Chlorocebus sabaeus PGM2 (Phosphoglucomutase 2)

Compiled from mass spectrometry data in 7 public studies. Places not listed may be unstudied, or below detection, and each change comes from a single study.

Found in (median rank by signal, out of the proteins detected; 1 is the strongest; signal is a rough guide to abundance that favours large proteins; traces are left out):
Vero E6 cells (Chlorocebus sabaeus with Severe acute respiratory syndrome coronavirus 2); rank 350 of 2900 (6 studies, 270 to 880)
COS-7 cells; rank 840 of 7900 (1 study)
Vero E6 cells; rank 1000 of 5100 (2 studies, 690 to 1400)

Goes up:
Vero E6 African green monkey kidney cells | SARS-CoV-2 infection (24 h) vs mock | 1.5× (n=3)